# LP01149p (Dmel\CG12237) in Drosophila melanogaster

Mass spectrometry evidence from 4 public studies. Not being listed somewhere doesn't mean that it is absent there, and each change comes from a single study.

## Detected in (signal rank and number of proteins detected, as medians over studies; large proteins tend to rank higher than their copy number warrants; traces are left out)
- head — #1800 of 5300 (3 studies, 1300 to 1900)
- larva — #2100 of 5000 (1 study)
- prepupa — #2400 of 6900 (1 study)